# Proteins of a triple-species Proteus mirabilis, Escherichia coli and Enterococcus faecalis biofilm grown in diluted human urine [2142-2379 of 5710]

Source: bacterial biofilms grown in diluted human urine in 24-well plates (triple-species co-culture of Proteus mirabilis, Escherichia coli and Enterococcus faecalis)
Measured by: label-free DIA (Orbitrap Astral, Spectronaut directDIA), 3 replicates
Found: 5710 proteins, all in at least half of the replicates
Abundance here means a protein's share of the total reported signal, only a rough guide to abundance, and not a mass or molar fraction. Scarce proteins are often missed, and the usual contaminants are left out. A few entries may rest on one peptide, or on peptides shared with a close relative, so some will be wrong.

WP_012368278.1 – glycoside hydrolase family 32 protein — 60 ppm
WP_004243765.1 – acetyl-CoA C-acyltransferase FadI — 60 ppm
WP_000513737.1 – DUF1869 domain-containing protein — 60 ppm
WP_000852287.1 – molybdopterin synthase catalytic subunit MoaE — 60 ppm
WP_000669831.1 – oxidative stress defense protein — 60 ppm
WP_002356656.1 – SPFH domain-containing protein — 60 ppm
WP_004248376.1 – class Ia ribonucleoside-diphosphate reductase subunit beta — 60 ppm
WP_001305214.1 – porphyrinogen peroxidase — 60 ppm
WP_000415422.1 – ribosylpyrimidine nucleosidase — 60 ppm
WP_002355207.1 – PTS sugar transporter subunit IIC — 60 ppm
WP_002381830.1 – prolipoprotein diacylglyceryl transferase — 60 ppm
WP_001077354.1 – sorbitol-6-phosphate dehydrogenase — 60 ppm
WP_000054239.1 – N-acetylmannosamine-6-phosphate 2-epimerase — 60 ppm
WP_001296148.1 – alpha,alpha-trehalose-phosphate synthase — 60 ppm
WP_012367728.1 — 60 ppm
WP_001040647.1 – signal recognition particle-docking protein FtsY — 60 ppm
WP_002355147.1 – bifunctional metallophosphatase/5'-nucleotidase — 60 ppm
WP_012368748.1 – hypothetical protein — 60 ppm
azoR – FMN-dependent NADH:quinone oxidoreductase from Escherichia coli — 60 ppm
WP_012367665.1 — 60 ppm
dadX – Alanine racemase, catabolic from Escherichia coli — 60 ppm
WP_000699135.1 – 4-phosphoerythronate dehydrogenase PdxB — 59 ppm
WP_001260694.1 – proline--tRNA ligase — 59 ppm
WP_012368796.1 – menaquinone-dependent protoporphyrinogen IX dehydrogenase — 59 ppm
WP_004245519.1 – nucleotidyl transferase AbiEii/AbiGii toxin family protein — 59 ppm
tusA – Sulfur carrier protein TusA from Proteus mirabilis — 59 ppm
secA – Protein translocase subunit SecA from Proteus mirabilis — 59 ppm
WP_004249509.1 – PTS glucose transporter subunit IIBC — 59 ppm
WP_001295263.1 – YihD family protein — 59 ppm
WP_004244030.1 – bifunctional protein-disulfide isomerase/oxidoreductase DsbC — 59 ppm
WP_001295188.1 – oligoribonuclease — 59 ppm
WP_004247681.1 – bifunctional 23S rRNA (guanine(2069)-N(7))-methyltransferase RlmK/23S rRNA (guanine(2445)-N(2))-methyltransferase RlmL — 59 ppm
WP_000627995.1 – nucleotide 5'-monophosphate nucleosidase PpnN — 59 ppm
WP_004246899.1 – preprotein translocase subunit SecE — 59 ppm
WP_012367512.1 — 59 ppm
WP_000985549.1 – sugar-phosphatase — 59 ppm
WP_001443198.1 – spermidine/putrescine ABC transporter substrate-binding protein PotF — 59 ppm
WP_004242534.1 – DUF465 domain-containing protein — 59 ppm
WP_001298497.1 – deoxyribose-phosphate aldolase — 59 ppm
WP_002356611.1 – selenium-dependent molybdenum cofactor biosynthesis protein YqeB — 59 ppm
WP_004242564.1 – copper homeostasis membrane protein CopD — 59 ppm
WP_012368310.1 — 59 ppm
WP_012368101.1 – NADH-quinone oxidoreductase subunit L — 59 ppm
WP_012368655.1 – glycosyltransferase family 4 protein — 59 ppm
WP_002355344.1 – DUF1189 domain-containing protein — 59 ppm
WP_000497726.1 – outer membrane-stress sensor serine endopeptidase DegS — 59 ppm
WP_004247250.1 – DNA polymerase III subunit gamma/tau — 59 ppm
WP_001207098.1 – pseudouridine kinase — 58 ppm
WP_001088087.1 – transketolase — 58 ppm
WP_002357922.1 – acetolactate decarboxylase — 58 ppm
WP_000250640.1 – aldo/keto reductase family oxidoreductase — 58 ppm
WP_001076405.1 – glycosyltransferase family 4 protein — 58 ppm
WP_012368606.1 — 58 ppm
WP_004248440.1 – CerR family C-terminal domain-containing protein — 58 ppm
WP_004242994.1 – dethiobiotin synthase — 58 ppm
WP_000343172.1 – cell division protein DamX — 58 ppm
WP_004244434.1 – Tol-Pal system protein TolQ — 58 ppm
gshB – Glutathione synthetase from Escherichia coli — 58 ppm
WP_012367498.1 – bifunctional glutathionylspermidine amidase/synthase — 58 ppm
aroA – 3-phosphoshikimate 1-carboxyvinyltransferase from Escherichia coli — 58 ppm
WP_004246743.1 – DUF4291 domain-containing protein — 58 ppm
WP_000580417.1 – envelope stress sensor histidine kinase CpxA — 58 ppm
WP_004245719.1 – FxsA family protein — 58 ppm
WP_004244923.1 – fimbrial protein — 58 ppm
cutC – PF03932 family protein CutC from Proteus mirabilis — 58 ppm
WP_000691951.1 – DUF1471 family periplasmic protein YahO — 58 ppm
WP_004246479.1 – glycosyltransferase family 4 protein — 58 ppm
WP_001443191.1 – glucose-1-phosphatase — 58 ppm
WP_011076705.1 – formate dehydrogenase-N subunit alpha — 58 ppm
WP_002355844.1 – beta-phosphoglucomutase — 58 ppm
WP_000869177.1 – bifunctional D-glycero-beta-D-manno-heptose-7-phosphate kinase/D-glycero-beta-D-manno-heptose 1-phosphate adenylyltransferase HldE — 58 ppm
PMI0140 – Nucleoid-associated protein PMI0140 from Proteus mirabilis — 57 ppm
yaeP – UPF0253 protein YaeP from Escherichia coli — 57 ppm
WP_004252055.1 – secondary thiamine-phosphate synthase enzyme YjbQ — 57 ppm
WP_004244260.1 – SDR family oxidoreductase — 57 ppm
WP_004247440.1 – amino acid ABC transporter permease — 57 ppm
WP_004245185.1 – hydrogenase 2 small subunit — 57 ppm
WP_004243811.1 – GNAT family acetyltransferase — 57 ppm
WP_004246862.1 – serine/threonine protein kinase — 57 ppm
queA – S-adenosylmethionine:tRNA ribosyltransferase-isomerase from Proteus mirabilis — 57 ppm
hscA – Chaperone protein HscA from Proteus mirabilis — 57 ppm
WP_002357541.1 – sucrose-specific PTS transporter subunit IIBC — 57 ppm
erpA – Iron-sulfur cluster insertion protein ErpA from Proteus mirabilis — 57 ppm
WP_012368661.1 – ADP-glyceromanno-heptose 6-epimerase — 57 ppm
WP_001298684.1 – secretion protein HlyD — 57 ppm
WP_002357676.1 – V-type ATP synthase subunit F — 57 ppm
WP_000074527.1 – alanine transaminase AlaA — 57 ppm
ruvB – Holliday junction branch migration complex subunit RuvB from Proteus mirabilis — 57 ppm
ettA – Energy-dependent translational throttle protein EttA from Escherichia coli — 57 ppm
WP_012367880.1 – MurR/RpiR family transcriptional regulator — 57 ppm
WP_001313671.1 – bifunctional pyridoxal phosphate/fructose-1,6-bisphosphate phosphatase — 56 ppm
WP_004248176.1 – Fe-S cluster assembly scaffold SufA — 56 ppm
WP_012368230.1 – 8-oxo-dGTP diphosphatase MutT — 56 ppm
WP_004245440.1 – NRAMP family divalent metal transporter — 56 ppm
WP_004245695.1 – 4Fe-4S dicluster domain-containing protein — 56 ppm
WP_000800457.1 – peptidylprolyl isomerase SurA — 56 ppm
WP_000110954.1 – murein tripeptide/oligopeptide ABC transporter ATP-binding protein OppD — 56 ppm
WP_012368121.1 — 56 ppm
WP_012367453.1 – type II toxin-antitoxin system HipA family toxin — 56 ppm
WP_004248529.1 – FAD-dependent 2-octaprenylphenol hydroxylase — 56 ppm
WP_004247128.1 – hypothetical protein — 56 ppm
WP_002383111.1 – ribonucleoside hydrolase RihC — 56 ppm
WP_004245660.1 – Na/Pi cotransporter family protein — 56 ppm
WP_001237802.1 – lactoylglutathione lyase — 56 ppm
WP_001300891.1 – zinc ribbon domain-containing protein YjdM — 56 ppm
WP_001313744.1 – purine nucleoside phosphoramidase — 56 ppm
frc – Formyl-CoA:oxalate CoA-transferase from Escherichia coli — 56 ppm
WP_012368844.1 — 56 ppm
WP_001109453.1 – hydroxyacylglutathione hydrolase GloC — 56 ppm
WP_012368037.1 – magnesium transporter — 56 ppm
mutM – Formamidopyrimidine-DNA glycosylase from Proteus mirabilis — 56 ppm
WP_012368776.1 — 56 ppm
WP_001327229.1 – penicillin-binding protein activator LpoB — 56 ppm
dxr – 1-deoxy-D-xylulose 5-phosphate reductoisomerase from Proteus mirabilis — 56 ppm
pyrF – Orotidine 5'-phosphate decarboxylase from Proteus mirabilis — 56 ppm
WP_002414040.1 — 56 ppm
WP_004246754.1 – rhomboid family intramembrane serine protease GlpG — 56 ppm
WP_004243049.1 – protease SohB — 56 ppm
WP_001303675.1 – 2-hydroxy-3-oxopropionate reductase — 56 ppm
WP_001203415.1 – hexitol phosphatase HxpA — 56 ppm
WP_004245080.1 – Lrp/AsnC family transcriptional regulator — 55 ppm
WP_001291426.1 – glycosyltransferase family 2 protein — 55 ppm
acs – Acetyl-coenzyme A synthetase from Escherichia coli — 55 ppm
WP_000108320.1 – gluconokinase — 55 ppm
WP_000789589.1 – glutamate/aspartate:proton symporter GltP — 55 ppm
WP_004243477.1 – universal stress protein — 55 ppm
WP_012368859.1 – MDR efflux pump AcrAB transcriptional activator RobA — 55 ppm
WP_004243223.1 – fimbria/pilus periplasmic chaperone — 55 ppm
WP_000586976.1 – quinone-dependent L-lactate dehydrogenase — 55 ppm
WP_012368049.1 – universal stress protein — 55 ppm
WP_012367741.1 – DNA helicase IV — 55 ppm
WP_004242756.1 – zinc ABC transporter ATP-binding protein ZnuC — 55 ppm
WP_004248153.1 – pyridoxal kinase PdxY — 55 ppm
WP_004245552.1 – DNA topoisomerase IV subunit A — 55 ppm
WP_012368788.1 – Sec-independent protein translocase protein TatB — 55 ppm
WP_000916811.1 – PTS sugar transporter subunit IIA — 55 ppm
WP_010723084.1 – polynucleotide adenylyltransferase PcnB — 55 ppm
WP_004245402.1 – anaerobic glycerol-3-phosphate dehydrogenase subunit GlpC — 55 ppm
hisD – Histidinol dehydrogenase from Escherichia coli — 55 ppm
WP_002413918.1 — 55 ppm
WP_001107565.1 – YggL family protein — 55 ppm
WP_012368074.1 — 55 ppm
argP – HTH-type transcriptional regulator ArgP from Proteus mirabilis — 55 ppm
WP_012368870.1 – EexN family lipoprotein — 55 ppm
WP_004246415.1 – cell division protein FtsN, partial — 55 ppm
WP_002357906.1 – NADPH-dependent oxidoreductase — 55 ppm
WP_000137877.1 – two-component system response regulator BaeR — 55 ppm
WP_000006816.1 – 1-deoxy-D-xylulose-5-phosphate synthase — 55 ppm
WP_000187799.1 – anaerobic ribonucleoside-triphosphate reductase — 55 ppm
WP_001043386.1 — 55 ppm
WP_001304330.1 – Fe-S cluster assembly protein SufB — 55 ppm
WP_004246939.1 – Zn(2+)-responsive transcriptional regulator — 55 ppm
WP_004248275.1 – ArsC family reductase — 55 ppm
WP_002359877.1 – carbohydrate ABC transporter permease — 54 ppm
WP_004248875.1 – lysoplasmalogenase — 54 ppm
WP_000471858.1 – magnesium-translocating P-type ATPase — 54 ppm
WP_000880185.1 – imidazole glycerol phosphate synthase subunit HisF — 54 ppm
WP_004245090.1 – transcriptional regulator BolA — 54 ppm
WP_004243646.1 – response regulator transcription factor RcsB — 54 ppm
WP_004246647.1 – ADP compounds hydrolase NudE — 54 ppm
WP_004248418.1 – NupC/NupG family nucleoside CNT transporter — 54 ppm
WP_012368708.1 – 5-amino-6-(5-phospho-D-ribitylamino)uracil phosphatase YigB — 54 ppm
WP_001163136.1 – pitrilysin family protein — 54 ppm
WP_002356031.1 – PTS mannose/fructose/sorbose transporter subunit IIC — 54 ppm
WP_000860032.1 – alpha/beta hydrolase — 54 ppm
WP_012368684.1 — 54 ppm
WP_002356976.1 – cytochrome d ubiquinol oxidase subunit II — 54 ppm
WP_004242585.1 – metal ABC transporter permease — 54 ppm
rnhA – Ribonuclease H from Proteus mirabilis — 54 ppm
WP_012368169.1 – galactose-1-epimerase — 54 ppm
WP_000187594.1 – DNA-binding transcriptional regulator NagC — 54 ppm
WP_001060232.1 – AMP nucleosidase — 54 ppm
WP_000190516.1 – DUF3053 domain-containing protein — 54 ppm
WP_002392405.1 – ABC-F family ATP-binding cassette domain-containing protein — 54 ppm
WP_000551807.1 – flavodoxin-dependent (E)-4-hydroxy-3-methylbut-2-enyl-diphosphate synthase — 54 ppm
WP_000665218.1 – CoA-binding protein — 54 ppm
WP_001028318.1 – TIGR01777 family oxidoreductase — 54 ppm
WP_000439850.1 – 3-dehydroquinate synthase — 54 ppm
WP_001054420.1 – ribosome assembly RNA-binding protein YhbY — 54 ppm
WP_012368356.1 – AAA family ATPase — 54 ppm
potA – Spermidine/putrescine import ATP-binding protein PotA from Enterococcus faecalis — 54 ppm
WP_004246397.1 – LysR substrate-binding domain-containing protein — 53 ppm
WP_012368592.1 – peptidoglycan glycosyltransferase/peptidoglycan DD-transpeptidase MrcA — 53 ppm
WP_002410037.1 — 53 ppm
WP_012368570.1 – extracellular solute-binding protein — 53 ppm
hisA – 1-(5-phosphoribosyl)-5-[(5-phosphoribosylamino)methylideneamino] imidazole-4-carboxamide isomerase from Proteus mirabilis — 53 ppm
WP_012367698.1 – arginine ABC transporter ATP-binding protein ArtP — 53 ppm
WP_000097371.1 – D-lactate dehydrogenase — 53 ppm
WP_000715230.1 – bifunctional protein-disulfide isomerase/oxidoreductase DsbC — 53 ppm
WP_004243174.1 – 3-deoxy-7-phosphoheptulonate synthase — 53 ppm
WP_004243730.1 – amidophosphoribosyltransferase — 53 ppm
WP_012368584.1 – hypothetical protein — 53 ppm
WP_000024725.1 – tellurite resistance TerB family protein — 53 ppm
WP_004245423.1 – lactate oxidase — 53 ppm
WP_000110754.1 – bifunctional aspartate kinase/homoserine dehydrogenase II — 53 ppm
WP_000913396.1 – rod shape-determining protein MreB — 53 ppm
WP_001274963.1 – envelope stress response membrane protein PspB — 53 ppm
WP_012368732.1 — 53 ppm
WP_004246252.1 – octaprenyl diphosphate synthase — 53 ppm
WP_012368002.1 – aminotransferase class I/II-fold pyridoxal phosphate-dependent enzyme — 53 ppm
WP_000531177.1 – glutathionyl-hydroquinone reductase YqjG — 53 ppm
cmoB – tRNA U34 carboxymethyltransferase from Proteus mirabilis — 53 ppm
WP_000859787.1 – knotted carbamoyltransferase YgeW — 53 ppm
WP_004244828.1 – YggT family protein — 53 ppm
WP_001124935.1 – exodeoxyribonuclease VII small subunit — 53 ppm
WP_004248992.1 – hydrogenase formation protein HypD — 53 ppm
WP_001139282.1 – UDP-3-O-(3-hydroxymyristoyl)glucosamine N-acyltransferase — 53 ppm
WP_000820369.1 – autotransporter adhesin Ag43 — 53 ppm
WP_012367840.1 – acetolactate synthase AlsS — 52 ppm
WP_001252744.1 – acetolactate synthase small subunit — 52 ppm
WP_002358723.1 – rhodanese-related sulfurtransferase — 52 ppm
WP_012368896.1 – hypothetical protein — 52 ppm
nsrR – HTH-type transcriptional repressor NsrR from Proteus mirabilis — 52 ppm
WP_000891621.1 – hydrolase — 52 ppm
WP_012368301.1 — 52 ppm
WP_004245455.1 – SDR family oxidoreductase — 52 ppm
glgB – 1,4-alpha-glucan branching enzyme GlgB from Escherichia coli — 52 ppm
WP_000695389.1 – maltose/maltodextrin ABC transporter substrate-binding protein MalE — 52 ppm
WP_012368728.1 – serine-type D-Ala-D-Ala carboxypeptidase — 52 ppm
WP_001019197.1 – addiction module toxin, GnsA/GnsB family — 52 ppm
WP_004243096.1 – YcjX family protein — 52 ppm
WP_000908034.1 – Fe-S cluster assembly protein SufD — 52 ppm
WP_012367516.1 – ABC transporter ATP-binding protein — 52 ppm
WP_004244922.1 – fimbrial protein — 52 ppm
WP_001132480.1 – efflux RND transporter permease AcrB — 52 ppm
WP_000149725.1 – hypothetical protein — 52 ppm
ispF – 2-C-methyl-D-erythritol 2,4-cyclodiphosphate synthase from Proteus mirabilis — 52 ppm
WP_004243041.1 – HTH-type transcriptional regulator CysB — 52 ppm
WP_000349860.1 – siroheme synthase CysG — 52 ppm
WP_004243954.1 – cupin domain-containing protein — 52 ppm
WP_004247647.1 – type VI secretion system baseplate subunit TssK — 52 ppm
WP_000912744.1 – 5-oxoprolinase subunit PxpC — 52 ppm
WP_002385708.1 – Rgg family transcriptional regulator ElrR — 52 ppm
WP_012367682.1 – hypothetical protein — 52 ppm
WP_012368103.1 – 5'-deoxynucleotidase — 52 ppm
WP_012368016.1 – D-hexose-6-phosphate mutarotase — 52 ppm
WP_012367704.1 — 52 ppm
WP_000236276.1 – oxidoreductase — 52 ppm